# Small ribosomal subunit protein uS7 (Rps5) in Mus musculus (entries 1 to 283 of 567)

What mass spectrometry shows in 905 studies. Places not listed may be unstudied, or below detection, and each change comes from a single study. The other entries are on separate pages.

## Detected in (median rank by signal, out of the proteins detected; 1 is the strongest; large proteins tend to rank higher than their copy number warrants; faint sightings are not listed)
- Hoxb8 progenitor cells  #35 of 4800 (1 study)
- CGR8 cells  #54 of 6000 (1 study)
- cancer-associated fibroblasts  #68 of 5500 (1 study)
- Paneth cells (Mus musculus with Salmonella enterica)  #63 of 4600 (1 study)
- MEF cells  #67 of 5100 (1 study)
- preCFU-E bone marrow progenitors  #73 of 4400 (1 study)
- Paneth cells  #78 of 4600 (1 study)
- Ba/F3 cells  #100 of 4900 (3 studies, 83 to 290)
- leukemia stem cells  #120 of 6100 (2 studies, 89 to 160)
- calvarial osteoblasts  #120 of 4800 (1 study)
- CT26 cells  #83 of 2100 (1 study)
- pancreatic cancer cells  #160 of 7100 (1 study)
- preMegE bone marrow progenitors  #120 of 4200 (1 study)
- bone marrow inflammatory monocytes  #150 of 6700 (1 study)
- tenocytes  #150 of 6200 (1 study)
- bone marrow monocytes  #130 of 4100 (1 study)
- T-cell blasts  #130 of 4100 (1 study)
- iKras PDAC cells  #140 of 5100 (1 study)
- pancreatic cancer organoids  #150 of 5100 (1 study)
- hematopoietic progenitor cells  #170 of 6600 (1 study)
- IMG microglial cells  #180 of 7700 (2 studies, 160 to 200)
- BMA3.1A7 cells  #160 of 5500 (1 study)
- granulosa cells  #120 of 3200 (1 study)
- distal colon  #170 of 6000 (1 study)
- BV-2 cells  #170 of 6000 (5 studies, 110 to 920)
- cardiac outflow tract  #180 of 6200 (1 study)
- CD8+ T cells  #180 of 6500 (15 studies, middle half 150 to 260)
- gastruloids  #160 of 5000 (1 study)
- fetal liver HSPCs  #140 of 3800 (1 study)
- proximal colon  #180 of 5900 (1 study)
- induced regulatory T cells  #140 of 3800 (1 study)
- head  #180 of 5800 (1 study)
- immortalized macrophages  #140 of 3400 (2 studies, 100 to 180)
- mast cells  #200 of 6600 (1 study)
- cytotoxic T cells  #200 of 6600 (5 studies, 110 to 490)
- posterior presomitic mesoderm  #210 of 7400 (1 study)
- Pfa1 embryonic fibroblasts  #110 of 1900 (1 study)
- activated B cells  #220 of 7800 (2 studies, 180 to 260)
- CLU177 cells  #160 of 4100 (1 study)
- Hoxb8-derived macrophages  #180 of 5100 (2 studies, 150 to 220)
- T cells  #180 of 5100 (4 studies, 91 to 370)
- embryonic stem cells  #180 of 4900 (26 studies, middle half 120 to 270)
- primary myoblasts  #180 of 5000 (2 studies, 160 to 210)
- AML cells  #200 of 5600 (1 study)
- liver-recruited macrophages  #180 of 4600 (1 study)
- bEnd.3 cells  #200 of 5300 (2 studies, 170 to 230)
- primary neurons  #260 of 9200 (1 study)
- RIL-175 cells  #120 of 1900 (1 study)
- RAW264.7 cells  #170 of 3800 (6 studies, 96 to 730)
- dorsal root ganglion  #250 of 7900 (3 studies, 230 to 2900)
- C2C12 cells  #220 of 6100 (2 studies, 200 to 240)
- Hepa 1-6 cells  #230 of 6100 (2 studies, 83 to 370)
- AML12 cells  #180 of 4100 (3 studies, 120 to 200)
- anterior presomitic mesoderm  #260 of 7500 (1 study)
- macrophages  #220 of 5500 (2 studies)
- naive CD8+ T cells  #200 of 4700 (2 studies, 140 to 270)
- embryonic fibroblasts  #210 of 4800 (26 studies, middle half 170 to 360)
- mIMCD-3 cells  #210 of 5100 (2 studies, 190 to 230)
- pancreas  #210 of 4800 (4 studies, 74 to 270)
- somites  #260 of 7500 (1 study)
- peritoneal macrophages  #250 of 6800 (1 study)
- small intestine  #260 of 6900 (1 study)
- blood progenitor cells  #280 of 8300 (1 study)
- stomach  #270 of 7700 (3 studies, 210 to 3900)
- spinal cord macrophages  #290 of 8400 (1 study)
- LM3 cells  #240 of 5800 (1 study)
- intestine  #280 of 7600 (3 studies, 240 to 340)
- γδT17 cells  #250 of 6100 (1 study)
- embryonic cerebral cortex  #250 of 6200 (2 studies, 180 to 320)
- immortalized bone marrow-derived macrophages  #220 of 4400 (5 studies, 56 to 1100)
- intestinal organoids  #220 of 4600 (3 studies, 210 to 420)
- Hoxb8-derived neutrophils  #200 of 3900 (1 study)
- tail tendon  #170 of 2300 (1 study)
- gonadal white adipocytes  #310 of 7600 (1 study)
- forebrain excitatory neurons  #250 of 4700 (1 study)
- Pfa1 cells  #230 of 4100 (1 study)
- forepaw  #210 of 3500 (1 study)
- CD4+ T cells  #280 of 6100 (9 studies, middle half 200 to 340)
- kidney medullary cells  #240 of 4200 (1 study)
- J774A.1 cells  #210 of 3200 (2 studies, 140 to 270)
- MPC3 cells  #190 of 2500 (1 study)
- EpH4 cells  #160 of 1800 (1 study)
- marginal zone B cells  #260 of 4900 (1 study)
- splenic marginal zone B cells  #260 of 4900 (1 study)
- paw skin  #320 of 6900 (2 studies, 300 to 330)
- pluripotent stem cells  #320 of 7000 (1 study)
- NIH-3T3 cells  #250 of 4100 (10 studies, middle half 180 to 320)
- thymus  #340 of 7800 (3 studies, 320 to 340)
- Neuro-2a cells  #280 of 5200 (4 studies, 180 to 350)
- fibroblasts  #320 of 6400 (2 studies, 130 to 500)
- preosteoclasts  #300 of 5600 (1 study)
- blastocyst  #270 of 4200 (5 studies, 140 to 620)
- cultured microglia  #350 of 7000 (1 study)
- neuroblastoma tumor  #380 of 8200 (2 studies, 290 to 470)
- intestinal juice  #80 of 360 (1 study)
- C2C12 myotubes  #260 of 3700 (4 studies, 130 to 410)
- embryo  #310 of 5400 (2 studies, 73 to 550)
- ileum  #170 of 1600 (3 studies, 140 to 720)
- skin fibroblasts  #310 of 5400 (1 study)
- muscle stem cells  #340 of 5900 (2 studies, 200 to 480)
- intestinal epithelial cells  #380 of 7300 (1 study)
- lens  #250 of 3100 (2 studies, 220 to 280)
- MutuDC cells  #360 of 6400 (1 study)
- lung tumor-derived cells  #190 of 1800 (1 study)
- RAW264.7 cells (Mus musculus with Streptococcus suis)  #240 of 2800 (1 study)
- peritoneal exudate cells  #320 of 4700 (1 study)
- prostate  #260 of 3100 (2 studies)
- spinal cord stem cell cultures  #320 of 4900 (1 study)
- back skin  #280 of 3600 (1 study)
- pancreatic epithelial cells  #360 of 5400 (1 study)
- neural stem cells  #290 of 3600 (4 studies, 180 to 460)
- activated splenocytes  #350 of 5000 (1 study)
- B16 cells  #370 of 5600 (1 study)
- ileum (Mus musculus with Schistosoma mansoni)  #160 of 1100 (1 study)
- GT1-7 cells  #310 of 3700 (1 study)
- pancreatic islets  #380 of 5500 (7 studies, 140 to 1200)
- C2C12 myoblasts  #210 of 1700 (1 study)
- colon  #300 of 3300 (12 studies, middle half 230 to 540)
- neural progenitor cells  #250 of 2400 (3 studies, 110 to 440)
- Hoxb8-FL cells  #260 of 2600 (1 study)
- jejunum  #350 of 4500 (4 studies, 220 to 760)
- NCU10K cells  #310 of 3600 (1 study)
- brain endothelial cells  #340 of 4300 (5 studies, 240 to 860)
- LSK hematopoietic stem and progenitor cells  #200 of 1500 (1 study)
- MC3T3 cells  #120 of 480 (1 study)
- LLC cells  #400 of 5500 (1 study)
- small cell lung cancer cells  #410 of 5700 (1 study)
- osteoclasts  #320 of 3400 (1 study)
- spermatogonia  #430 of 5900 (2 studies, 410 to 440)
- B cells  #430 of 6000 (3 studies, 400 to 580)
- naive CD4+ T cells  #330 of 3500 (4 studies, 140 to 530)
- small intestine epithelium  #370 of 4200 (2 studies, 110 to 620)
- peritoneal mast cells  #390 of 4700 (1 study)
- mammary tumor cells  #300 of 2800 (2 studies, 260 to 340)
- bone marrow stromal cells  #160 of 800 (1 study)
- spleen B cells  #440 of 5900 (2 studies, 390 to 500)
- thoracic aorta  #520 of 7900 (1 study)
- spleen  #450 of 6100 (13 studies, middle half 280 to 720)
- spinal cord neural stem cells  #450 of 5400 (1 study)
- round spermatids  #480 of 6100 (2 studies, 230 to 730)
- blood myeloid cells  #480 of 6000 (1 study)
- 3T3-L1 adipocytes  #340 of 3000 (1 study)
- KPK cells  #370 of 3700 (1 study)
- forearm bone  #500 of 6400 (1 study)
- lymph node T cells  #520 of 7000 (1 study)
- PMJ2-R cells  #120 of 370 (1 study)
- renal proximal tubule cells  #290 of 2000 (1 study)
- spermatocytes  #550 of 7000 (1 study)
- skin  #340 of 2600 (4 studies, 260 to 360)
- retinal progenitor cells  #460 of 4700 (1 study)
- bone marrow-derived dendritic cells (Mus musculus with Murine coronavirus)  #340 of 2600 (1 study)
- glomerular endothelial cells  #420 of 4000 (1 study)
- trachea  #240 of 1300 (1 study)
- ovary  #560 of 6900 (2 studies, 360 to 760)
- glomerulus  #440 of 4100 (4 studies, 310 to 680)
- lung tumor  #490 of 5000 (2 studies, 390 to 590)
- podocytes  #410 of 3500 (1 study)
- cardiac endothelial cells  #320 of 2100 (1 study)
- hepatoma cells  #650 of 8600 (1 study)
- pelvis  #560 of 6100 (1 study)
- bone marrow-derived dendritic cells  #380 of 2900 (2 studies, 360 to 400)
- muscle satellite cells  #370 of 2700 (1 study)
- E0771 cells  #560 of 6000 (1 study)
- femur  #580 of 6200 (1 study)
- activated T cells  #350 of 2300 (1 study)
- mesangial cells  #440 of 3500 (1 study)
- plantaris muscle  #130 of 300 (1 study)
- bone marrow-derived macrophages  #440 of 3600 (13 studies, middle half 260 to 590)
- bone marrow pro/pre-B cells  #480 of 4200 (1 study)
- intestinal dendritic cells  #180 of 580 (1 study)
- neocortex  #540 of 5100 (1 study)
- lymph node fibroblastic reticular cells  #400 of 2800 (1 study)
- cortical GFP-negative cells  #480 of 3900 (2 studies, 370 to 580)
- Y1 cells  #450 of 3400 (1 study)
- activated CD4+ T cells  #540 of 4600 (2 studies, 410 to 680)
- skeletal muscle fibers  #330 of 1700 (2 studies, 220 to 430)
- primary hepatocytes  #560 of 4900 (2 studies, 480 to 650)
- liver sinusoidal endothelial cells  #650 of 6500 (1 study)
- bone marrow  #420 of 2600 (5 studies, 82 to 1500)
- calvaria  #550 of 4600 (1 study)
- reprogrammed hepatocytes  #510 of 3800 (1 study)
- hippocampal neurons  #710 of 7300 (2 studies, 700 to 720)
- TtT/GF cells  #370 of 2000 (1 study)
- hepatocytes  #500 of 3600 (6 studies, 160 to 1100)
- bone marrow-derived macrophages (Mus musculus with Mycobacterium avium)  #390 of 2100 (1 study)
- KP-1 cells  #510 of 3600 (1 study)
- lung neutrophils  #530 of 4000 (2 studies, 490 to 570)
- gastric epithelial cells  #560 of 4400 (1 study)
- liver  #570 of 4400 (96 studies, middle half 460 to 750)
- colon (Mus musculus with Citrobacter rodentium)  #590 of 4700 (1 study)
- pulmonary artery smooth muscle cells  #410 of 2200 (1 study)
- testis  #610 of 4800 (10 studies, middle half 380 to 700)
- cardiomyocytes  #550 of 3900 (2 studies, 510 to 590)
- left ventricle  #610 of 4700 (6 studies, 340 to 2400)
- right ventricle  #620 of 4800 (4 studies, 320 to 2400)
- visceral adipose tissue  #720 of 6300 (2 studies, 530 to 900)
- liver endothelial cells  #580 of 4100 (1 study)
- hippocampal CA pyramidal cell layer  #560 of 3800 (1 study)
- colon epithelium (Mus musculus with Citrobacter rodentium)  #720 of 6300 (1 study)
- intestinal crypts  #560 of 3800 (2 studies, 550 to 580)
- lung  #650 of 5000 (20 studies, middle half 460 to 1100)
- cortical neurons  #640 of 4900 (9 studies, middle half 200 to 770)
- ML-1 cells  #770 of 7000 (1 study)
- morula  #460 of 2400 (4 studies, 220 to 2100)
- cortical neurons (Mus musculus with West Nile virus)  #650 of 4800 (1 study)
- submandibular gland  #580 of 3900 (1 study)
- cecum  #610 of 4200 (1 study)
- natural killer cells  #650 of 4600 (1 study)
- pre-B cells  #520 of 3000 (2 studies, 230 to 820)
- splenic CD4+ T cells  #390 of 1700 (1 study)
- lung fibroblasts  #820 of 7100 (1 study)
- splenic red pulp macrophages  #780 of 6400 (1 study)
- subcutaneous adipose tissue  #770 of 6200 (2 studies, 510 to 1000)
- late 1-cell embryo  #710 of 5200 (2 studies, 440 to 980)
- sciatic nerve  #740 of 5500 (6 studies, 580 to 1000)
- Purkinje cells  #520 of 2600 (1 study)
- blood basophils  #620 of 3700 (1 study)
- colon epithelial cells  #700 of 4700 (5 studies, 210 to 1000)
- dentate gyrus  #640 of 3800 (2 studies, 420 to 850)
- subcutaneous white adipose tissue  #860 of 6900 (2 studies, 740 to 980)
- soleus muscle  #690 of 4200 (7 studies, 540 to 1200)
- tibialis anterior muscle  #530 of 2400 (2 studies, 350 to 700)
- kidney abscess (Mus musculus with Staphylococcus aureus)  #490 of 2100 (1 study)
- cortical thymic epithelial cells  #590 of 2900 (1 study)
- lacrimal gland  #420 of 1500 (1 study)
- pericytes  #780 of 5000 (1 study)
- cecal submucosal edema  #500 of 2100 (1 study)
- Th17 cells  #740 of 4600 (2 studies, 200 to 1300)
- 4-cell embryo  #630 of 3300 (2 studies, 560 to 700)
- microglia  #850 of 5600 (10 studies, middle half 310 to 1100)
- dentate gyrus granule cell layer  #690 of 3700 (1 study)
- kidney  #770 of 4600 (26 studies, middle half 490 to 1400)
- oocytes  #520 of 2000 (5 studies, 72 to 1400)
- N9 microglia  #910 of 6300 (1 study)
- extensor digitorum longus muscle  #670 of 3400 (2 studies, 550 to 790)
- superior mesenteric artery  #570 of 2400 (1 study)
- frontal cortex  #860 of 5400 (2 studies, 840 to 880)
- cornea (Mus musculus with Homo sapiens)  #340 of 830 (1 study)
- sublingual gland  #740 of 3900 (1 study)
- spinal cord  #680 of 3300 (5 studies, 480 to 1400)
- sperm  #780 of 4200 (3 studies, 690 to 1000)
- lens fiber cells  #580 of 2300 (1 study)
- gastrocnemius muscle  #670 of 3100 (6 studies, 440 to 1200)
- alveolar type 2 cells  #740 of 3700 (1 study)
- MII oocytes  #870 of 5200 (3 studies, 430 to 1100)
- colon absorptive progenitor cells  #490 of 1600 (1 study)
- muscle  #710 of 3500 (3 studies, 490 to 1400)
- reticulocytes  #540 of 2000 (1 study)
- colon crypt stem cells  #490 of 1600 (1 study)
- embryonic heart ventricle  #280 of 500 (1 study)
- muscle-tendon junction  #740 of 3400 (1 study)
- 8-cell embryo  #620 of 2400 (3 studies, 350 to 620)
- skeletal muscle  #720 of 3200 (15 studies, middle half 570 to 950)
- NSC-34 cells  #1000 of 6300 (1 study)
- J774A.1 cells (Mus musculus with Mycobacterium smegmatis)  #260 of 430 (1 study)
- cornea  #410 of 1000 (2 studies, 330 to 480)
- astrocytes  #1100 of 6800 (2 studies, 280 to 1800)
- retina  #720 of 3000 (16 studies, middle half 660 to 950)
- heart  #780 of 3400 (34 studies, middle half 480 to 960)
- B16-F10 cells  #1100 of 7400 (1 study)
- adipose tissue  #1100 of 6500 (1 study)
- MH22a cells  #1100 of 6300 (1 study)
- flexor digitorum brevis muscle  #560 of 1700 (1 study)
- brown adipose tissue  #790 of 3300 (11 studies, middle half 560 to 970)
- abscess interface (Mus musculus with Staphylococcus aureus)  #650 of 2200 (1 study)
- striatum  #940 of 4700 (9 studies, middle half 900 to 1400)
- olfactory bulb  #830 of 3600 (3 studies, 510 to 1600)
- circle of Willis  #880 of 4000 (1 study)
- colon tuft cells  #400 of 830 (1 study)
- metaphase II oocytes  #570 of 1600 (1 study)
- late 2-cell embryo  #1000 of 5200 (2 studies, 610 to 1400)
- cultured hippocampal neurons  #950 of 4400 (1 study)
- monocytic MDSCs  #620 of 1900 (1 study)
- colon secretory progenitor cells  #480 of 1100 (1 study)
- brainstem  #1000 of 5000 (2 studies, 620 to 1400)
- colon enterocytes  #560 of 1500 (1 study)
- cerebellum  #880 of 3600 (11 studies, middle half 540 to 1800)
- hepatocellular carcinoma tumor  #480 of 1100 (1 study)
- cortical astrocytes  #910 of 3900 (2 studies, 310 to 1500)
- Th2 cells  #1200 of 7200 (2 studies, 360 to 2100)
- bone marrow neutrophils  #950 of 4000 (3 studies, 310 to 1100)
- left atrium  #1100 of 5300 (2 studies, 500 to 1700)
- periodontal ligament  #340 of 500 (1 study)